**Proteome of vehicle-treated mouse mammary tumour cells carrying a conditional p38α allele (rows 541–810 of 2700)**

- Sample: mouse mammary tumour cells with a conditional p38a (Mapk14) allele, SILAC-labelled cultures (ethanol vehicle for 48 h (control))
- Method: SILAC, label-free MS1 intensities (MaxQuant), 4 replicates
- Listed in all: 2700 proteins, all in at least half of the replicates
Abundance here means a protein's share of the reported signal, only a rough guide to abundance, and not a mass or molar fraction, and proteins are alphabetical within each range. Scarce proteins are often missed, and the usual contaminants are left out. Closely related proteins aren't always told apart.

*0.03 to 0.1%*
- Actin-related protein 2/3 complex subunit 5 (Arpc5) [Q9CPW4]
- Cysteine and histidine-rich domain-containing protein 1 (Chordc1) [Q9D1P4]
- Catenin delta-1 (Ctnnd1) [P30999]
- Obg-like ATPase 1 (Ola1) [Q9CZ30]
- Prosaposin (Psap) [Q61207]
- Transcription elongation factor SPT5 (Supt5h) [O55201]
- Testin (Tes) [P47226]
- Regulator of nonsense transcripts 1 (Upf1) [Q9EPU0]
- Vimentin (Vim) [P20152]
- Xaa-Pro aminopeptidase 1 (Xpnpep1) [Q6P1B1]

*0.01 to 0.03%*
- ATP-binding cassette sub-family F member 2 (Abcf2) [Q99LE6]
- Acetyl-CoA acetyltransferase, cytosolic (Acat2) [Q8CAY6]
- Acyl-CoA-binding domain-containing protein 6 (Acbd6) [Q9D061]
- Apoptotic chromatin condensation inducer in the nucleus (Acin1) [Q9JIX8]
- Low molecular weight phosphotyrosine protein phosphatase (Acp1) [Q9D358]
- Actin-like protein 6A (Actl6a) [Q9Z2N8]
- Alpha-centractin (Actr1a) [P61164]
- Acireductone dioxygenase (Adi1) [Q99JT9]
- Adenylosuccinate lyase (Adsl) [P54822]
- ATPase family gene 2 protein homolog A (Afg2a) [Q3UMC0]
- Aminoacyl tRNA synthase complex-interacting multifunctional protein 2 (Aimp2) [Q8R010]
- AH receptor-interacting protein (Aip) [O08915]
- Delta-aminolevulinic acid dehydratase (Alad) [P10518]
- Anillin (Anln) [Q8K298]
- Annexin A7 (Anxa7) [Q07076]
- AP-2 complex subunit beta (Ap2b1) [Q9DBG3]
- Acylamino-acid-releasing enzyme (Apeh) [Q8R146]
- Apoptosis inhibitor 5 (Api5) [O35841]
- Coatomer subunit delta (Arcn1) [Q5XJY5]
- Actin-related protein 2/3 complex subunit 3 (Arpc3) [Q9JM76]
- cAMP-regulated phosphoprotein 19 (Arpp19) [P56212]
- ATP synthase F(1) complex subunit alpha, mitochondrial (Atp5f1a) [Q03265]
- Ataxin-2-like protein (Atxn2l) [Q7TQH0]
- Myc box-dependent-interacting protein 1 (Bin1) [O08539]
- Bleomycin hydrolase (Blmh) [Q8R016]
- Ribosome biogenesis protein BOP1 (Bop1) [P97452]
- eIF5-mimic protein 2 (Bzw1) [Q9CQC6]
- Calumenin (Calu) [O35887]
- Calpain small subunit 1 (Capns1) [O88456]
- Calcium-regulated heat stable protein 1 (Carhsp1) [Q9CR86]
- Caspase-3 (Casp3) [P70677]
- Catalase (Cat) [P24270]
- Chromobox protein homolog 5 (Cbx5) [Q61686]
- G1/S-specific cyclin-D1 (Ccnd1) [P25322]
- Cell division cycle 5-like protein (Cdc5l) [Q6A068]
- Cyclin-dependent kinase 6 (Cdk6) [Q64261]
- Anamorsin (Ciapin1) [Q8WTY4]
- Chloride intracellular channel protein 4 (Clic4) [Q9QYB1]
- Clathrin interactor 1 (Clint1) [Q99KN9]
- Methylosome subunit pICln (Clns1a) [Q61189]
- UMP-CMP kinase (Cmpk1) [Q9DBP5]
- Cytosolic non-specific dipeptidase (Cndp2) [Q9D1A2]
- Coatomer subunit beta (Copb1) [Q9JIF7]
- Coatomer subunit epsilon (Cope) [O89079]
- COP9 signalosome complex subunit 2 (Cops2) [P61202]
- COP9 signalosome complex subunit 3 (Cops3) [O88543]
- COP9 signalosome complex subunit 4 (Cops4) [O88544]
- COP9 signalosome complex subunit 5 (Cops5) [O35864]
- COP9 signalosome complex subunit 8 (Cops8) [Q8VBV7]
- Coronin-1B (Coro1b) [Q9WUM3]
- Coronin-1C (Coro1c) [Q9WUM4]
- Cytochrome c oxidase subunit 6B1 (Cox6b1) [P56391]
- Copine-1 (Cpne1) [Q8C166]
- Copine-3 (Cpne3) [Q8BT60]
- Adapter molecule crk (Crk) [Q64010]
- Crk-like protein (Crkl) [P47941]
- Casein kinase II subunit alpha (Csnk2a1) [Q60737]
- Casein kinase II subunit beta (Csnk2b) [P67871]
- Cysteine and glycine-rich protein 1 (Csrp1) [P97315]
- Cathepsin B (Ctsb) [P10605]
- Cytochrome c, somatic (Cycs) [P62897]
- Drebrin-like protein (Dbnl) [Q62418]
- m7GpppX diphosphatase (Dcps) [Q9DAR7]
- Dynactin subunit 1 (Dctn1) [O08788]
- D-dopachrome decarboxylase (Ddt) [O35215]
- ATP-dependent RNA helicase DDX39A (Ddx39a) [Q8VDW0]
- Spliceosome RNA helicase Ddx39b (Ddx39b) [Q9Z1N5]
- ATP-dependent RNA helicase DDX42 (Ddx42) [Q810A7]
- Probable ATP-dependent RNA helicase DDX46 (Ddx46) [Q569Z5]
- Protein DEK (Dek) [Q7TNV0]
- Disco-interacting protein 2 homolog B (Dip2b) [Q3UH60]
- DnaJ homolog subfamily C member 7 (Dnajc7) [Q9QYI3]
- Dipeptidyl peptidase 3 (Dpp3) [Q99KK7]
- Cytoplasmic dynein 1 intermediate chain 2 (Dync1i2) [O88487]
- Dynein light chain roadblock-type 1 (Dynlrb1) [P62627]
- Eukaryotic translation initiation factor 1 (Eif1) [P48024]
- Eukaryotic translation initiation factor 2A (Eif2a) [Q8BJW6]
- Eukaryotic translation initiation factor 3 subunit J-A (Eif3j1/Eif3j2) [Q3UGC7]
- Eukaryotic translation initiation factor 3 subunit K (Eif3k) [Q9DBZ5]
- Eukaryotic translation initiation factor 4E (Eif4e) [P63073]
- Elongin-C (Eloc) [P83940]
- Band 4.1-like protein 2 (Epb41l2) [O70318]
- Phenylalanine--tRNA ligase beta subunit (Farsb) [Q9WUA2]
- Ubiquitin-like FUBI-ribosomal protein eS30 fusion protein (Fau) [P62862]
- Flap endonuclease 1 (Fen1) [P39749]
- Peptidyl-prolyl cis-trans isomerase FKBP3 (Fkbp3) [Q62446]
- RNA-binding protein FXR1 (Fxr1) [Q61584]
- Ras GTPase-activating protein-binding protein 2 (G3bp2) [P97379]
- GDP-L-fucose synthase (Gfus) [P23591]
- Glyoxalase domain-containing protein 4 (Glod4) [Q9CPV4]
- Aspartate aminotransferase, cytoplasmic (Got1) [P05201]
- Growth factor receptor-bound protein 2 (Grb2) [Q60631]
- Glutamate-rich WD repeat-containing protein 1 (Grwd1) [Q810D6]
- Histone H1.4 (H1-4) [P43274]
- Histone H1.5 (H1-5) [P43276]
- Histidine--tRNA ligase, cytoplasmic (Hars1) [Q61035]
- Host cell factor 1 (Hcfc1) [Q61191]
- High mobility group protein HMGI-C (Hmga2) [P52927]
- High mobility group protein B3 (Hmgb3) [O54879]
- Heterogeneous nuclear ribonucleoprotein D-like (Hnrnpdl) [Q9Z130]
- Heterogeneous nuclear ribonucleoprotein H2 (Hnrnph2) [P70333]
- Heterogeneous nuclear ribonucleoprotein L-like (Hnrnpll) [Q921F4]
- Heat shock 70 kDa protein 4L (Hspa4l) [P48722]
- Stress-70 protein, mitochondrial (Hspa9) [P38647]
- Hsp70-binding protein 1 (Hspbp1) [Q99P31]
- Insulin-degrading enzyme (Ide) [Q9JHR7]
- Interleukin enhancer-binding factor 2 (Ilf2) [Q9CXY6]
- Interleukin enhancer-binding factor 3 (Ilf3) [Q9Z1X4]
- Importin-9 (Ipo9) [Q91YE6]
- Insulin receptor substrate 2 (Irs2) [P81122]
- Inositol-3-phosphate synthase 1 (Isyna1) [Q9JHU9]
- Integrin beta-1 (Itgb1) [P09055]
- Inosine triphosphate pyrophosphatase (Itpa) [Q9D892]
- Jupiter microtubule associated homolog 2 (Jpt2) [Q6PGH2]
- KH domain-containing, RNA-binding, signal transduction-associated protein 1 (Khdrbs1) [Q60749]
- Uncharacterized protein KIAA1671 (Kiaa1671) [Q8BRV5]
- Importin subunit alpha-4 (Kpna3) [O35344]
- Importin subunit alpha-3 (Kpna4) [O35343]
- Ladinin-1 (Lad1) [P57016]
- La-related protein 1 (Larp1) [Q6ZQ58]
- L-lactate dehydrogenase B chain (Ldhb) [P16125]
- Leucine-rich repeat-containing protein 47 (Lrrc47) [Q505F5]
- Leucine-rich repeat flightless-interacting protein 1 (Lrrfip1) [Q3UZ39]
- Protein LSM12 (Lsm12) [Q9D0R8]
- U6 snRNA-associated Sm-like protein LSm2 (Lsm2) [O35900]
- Putative RNA-binding protein Luc7-like 2 (Luc7l2) [Q7TNC4]
- Luc7-like protein 3 (Luc7l3) [Q5SUF2]
- Mitotic spindle assembly checkpoint protein MAD2A (Mad2l1) [Q9Z1B5]
- Protein mago nashi homolog (Magoh/Magohb) [P61327]
- Microtubule-associated protein 4 (Map4) [P27546]
- Methionine--tRNA ligase, cytoplasmic (Mars1) [Q68FL6]
- DNA replication licensing factor MCM5 (Mcm5) [P49718]
- DNA replication licensing factor MCM7 (Mcm7) [Q61881]
- LRP chaperone MESD (Mesd) [Q9ERE7]
- Methionine aminopeptidase 1 (Metap1) [Q8BP48]
- MICAL-like protein 2 (Micall2) [Q3TN34]
- mRNA turnover protein 4 homolog (Mrto4) [Q9D0I8]
- Metastasis-associated protein MTA2 (Mta2) [Q9R190]
- Myelin expression factor 2 (Myef2) [Q8C854]
- Myosin light chain 1/3, skeletal muscle isoform (Myl1/Myl3) [P05977]
- Unconventional myosin-Ic (Myo1c) [Q9WTI7]
- N-alpha-acetyltransferase 15, NatA auxiliary subunit (Naa15) [Q80UM3]
- N-alpha-acetyltransferase 50 (Naa50) [Q6PGB6]
- N-acetylneuraminate-9-phosphate synthase (Nans) [Q99J77]
- Alpha-soluble NSF attachment protein (Napa) [Q9DB05]
- Protein NDRG1 (Ndrg1) [Q62433]
- E3 ubiquitin-protein ligase NEDD4 (Nedd4) [P46935]
- Nuclear factor NF-kappa-B p100 subunit (Nfkb2) [Q9WTK5]
- Na(+)/H(+) exchange regulatory cofactor NHE-RF1 (Nherf1) [P70441]
- Protein Niban 2 (Niban2) [Q8R1F1]
- Nucleolar and coiled-body phosphoprotein 1 (Nolc1) [E9Q5C9]
- 28S rRNA (cytosine-C(5))-methyltransferase (Nop2) [Q922K7]
- Nuclear protein localization protein 4 homolog (Nploc4) [P60670]
- 5'(3')-deoxyribonucleotidase, cytosolic type (Nt5c) [Q9JM14]
- NudC domain-containing protein 2 (Nudcd2) [Q9CQ48]
- Cleavage and polyadenylation specificity factor subunit 5 (Nudt21) [Q9CQF3]
- Nuclear pore glycoprotein p62 (Nup62) [Q63850]
- Nuclear pore complex protein Nup93 (Nup93) [Q8BJ71]
- UDP-N-acetylglucosamine--peptide N-acetylglucosaminyltransferase 110 kDa subunit (Ogt) [Q8CGY8]
- Osteoclast-stimulating factor 1 (Ostf1) [Q62422]
- Platelet-activating factor acetylhydrolase IB subunit alpha1 (Pafah1b3) [Q61205]
- Protein PBDC1 (Pbdc1) [Q9D0B6]
- Protein-L-isoaspartate(D-aspartate) O-methyltransferase (Pcmt1) [P23506]
- PEST proteolytic signal-containing nuclear protein (Pcnp) [Q6P8I4]
- 28 kDa heat- and acid-stable phosphoprotein (Pdap1) [Q3UHX2]
- Programmed cell death protein 5 (Pdcd5) [P56812]
- Programmed cell death protein 6 (Pdcd6) [P12815]
- Protein disulfide-isomerase A6 (Pdia6) [Q922R8]
- PDZ and LIM domain protein 7 (Pdlim7) [Q3TJD7]
- Prefoldin subunit 2 (Pfdn2) [O70591]
- Phosphoglycerate kinase 2 (Pgk2) [P09041]
- Phosphoglucomutase-1 (Pgm1) [Q9D0F9]
- Perilipin-3 (Plin3) [Q9DBG5]
- Purine nucleoside phosphorylase (Pnp) [P23492]
- Serine/threonine-protein phosphatase PP1-alpha catalytic subunit (Ppp1ca) [P62137]
- Protein phosphatase 1 regulatory subunit 12A (Ppp1r12a) [Q9DBR7]
- Protein phosphatase 1 regulatory subunit 7 (Ppp1r7) [Q3UM45]
- Serine/threonine-protein phosphatase 2A 55 kDa regulatory subunit B alpha isoform (Ppp2r2a) [Q6P1F6]
- Protein arginine N-methyltransferase 5 (Prmt5) [Q8CIG8]
- Ribose-phosphate pyrophosphokinase 2 (Prps2) [Q9CS42]
- PC4 and SFRS1-interacting protein (Psip1) [Q99JF8]
- Proteasome subunit beta type-6 (Psmb6) [Q60692]
- 26S proteasome non-ATPase regulatory subunit 14 (Psmd14) [O35593]
- 26S proteasome non-ATPase regulatory subunit 5 (Psmd5) [Q8BJY1]
- 26S proteasome non-ATPase regulatory subunit 8 (Psmd8) [Q9CX56]
- Proteasome activator complex subunit 3 (Psme3) [P61290]
- Transcriptional regulator protein Pur-beta (Purb) [O35295]
- RNA-binding protein Raly (Raly) [Q64012]
- E3 SUMO-protein ligase RanBP2 (Ranbp2) [Q9ERU9]
- Ran-binding protein 3 (Ranbp3) [Q9CT10]
- RNA-binding protein 39 (Rbm39) [Q8VH51]
- RNA-binding protein 8A (Rbm8a) [Q9CWZ3]
- Regulator of chromosome condensation (Rcc1) [Q8VE37]
- Radixin (Rdx) [P26043]
- Large ribosomal subunit protein eL28 (Rpl28) [P41105]
- Large ribosomal subunit protein eL29 (Rpl29) [P47915]
- Large ribosomal subunit protein eL34 (Rpl34) [Q9D1R9]
- Large ribosomal subunit protein uL29 (Rpl35) [Q6ZWV7]
- Large ribosomal subunit protein eL33 (Rpl35a) [O55142]
- Small ribosomal subunit protein eS27-like (Rps27l) [Q6ZWY3]
- Small ribosomal subunit protein uS14 (Rps29) [P62274]
- Ribonucleoside-diphosphate reductase large subunit (Rrm1) [P07742]
- Ribonucleoside-diphosphate reductase subunit M2 (Rrm2) [P11157]
- Ribosomal L1 domain-containing protein 1 (Rsl1d1) [Q8BVY0]
- RNA transcription, translation and transport factor protein (RTRAF) [Q9CQE8]
- Protein S100-A4 (S100a4) [P07091]
- SUMO-activating enzyme subunit 1 (Sae1) [Q9R1T2]
- SAP domain-containing ribonucleoprotein (Sarnp) [Q9D1J3]
- Protein SEC13 homolog (Sec13) [Q9D1M0]
- Protein transport protein Sec23B (Sec23b) [Q9D662]
- Septin-8 (Septin8) [Q8CHH9]
- Splicing factor 3B subunit 1 (Sf3b1) [Q99NB9]
- Adapter Sh3bgrl (Sh3bgrl) [Q9JJU8]
- SH3 domain-binding glutamic acid-rich-like protein 3 (Sh3bgrl3) [Q91VW3]
- Structural maintenance of chromosomes protein 3 (Smc3) [Q9CW03]
- WD40 repeat-containing protein SMU1 (Smu1) [Q3UKJ7]
- U5 small nuclear ribonucleoprotein 40 kDa protein (Snrnp40) [Q6PE01]
- U1 small nuclear ribonucleoprotein 70 kDa (Snrnp70) [Q62376]
- U2 small nuclear ribonucleoprotein A' (Snrpa1) [P57784]
- Small nuclear ribonucleoprotein-associated protein B (Snrpb/Snrpn) [P27048]
- U1 small nuclear ribonucleoprotein C (Snrpc) [Q62241]
- Small nuclear ribonucleoprotein E (Snrpe) [P62305]
- SNW domain-containing protein 1 (Snw1) [Q9CSN1]
- Protein SON (Son) [Q9QX47]
- Sepiapterin reductase (Spr) [Q64105]
- Serine/arginine repetitive matrix protein 1 (Srrm1) [Q52KI8]
- Serine/arginine-rich splicing factor 10 (Srsf10) [Q9R0U0]
- Serine/arginine-rich splicing factor 5 (Srsf5) [O35326]
- Serine/arginine-rich splicing factor 6 (Srsf6) [Q3TWW8]
- Activated RNA polymerase II transcriptional coactivator p15 (Sub1) [P11031]
- Thyroid hormone receptor-associated protein 3 (Thrap3) [Q569Z6]
- Mitochondrial import inner membrane translocase subunit Tim13 (Timm13) [P62075]
- Mitochondrial import inner membrane translocase subunit Tim8 A (Timm8a1) [Q9WVA2]
- Tight junction protein 1 (Tjp1) [P39447]
- Transportin-1 (Tnpo1) [Q8BFY9]
- Mitochondrial import receptor subunit TOM34 (Tomm34) [Q9CYG7]
- Transformer-2 protein homolog alpha (Tra2a) [Q6PFR5]
- Translin (Tsn) [Q62348]
- Tubulin alpha-1C chain (Tuba1c) [P68373]
- Tubulin alpha-4A chain (Tuba4a) [P68368]
- Tubulin beta-4B chain (Tubb4b) [P68372]
- Twinfilin-1 (Twf1) [Q91YR1]
- Thioredoxin domain-containing protein 17 (Txndc17) [Q9CQM5]
- Thioredoxin domain-containing protein 5 (Txndc5) [Q91W90]
- Splicing factor U2AF 35 kDa subunit (U2af1/U2af1l4) [Q9D883]
- SUMO-activating enzyme subunit 2 (Uba2) [Q9Z1F9]
- Ubiquitin-conjugating enzyme E2 D2 (Ube2d2/Ube2d3) [P62838]
- SUMO-conjugating enzyme UBC9 (Ube2i) [P63280]
- Ubiquitin-conjugating enzyme E2 K (Ube2k) [P61087]
- NEDD8-conjugating enzyme Ubc12 (Ube2m) [P61082]
- Ubiquilin-2 (Ubqln2) [Q9QZM0]
- UBX domain-containing protein 1 (Ubxn1) [Q922Y1]
- Ubiquitin carboxyl-terminal hydrolase isozyme L5 (Uchl5) [Q9WUP7]
- Uridine 5'-monophosphate synthase (Umps) [P13439]
- General vesicular transport factor p115 (Uso1) [Q9Z1Z0]
- Synaptic vesicle membrane protein VAT-1 homolog (Vat1) [Q62465]
- Vacuolar protein-sorting-associated protein 36 (Vps36) [Q91XD6]
- Vacuolar protein sorting-associated protein 4B (Vps4b) [P46467]
- Zinc finger matrin-type protein 3 (Zmat3) [O54836]
- BUB3-interacting and GLEBS motif-containing protein ZNF207 (Znf207) [Q9JMD0]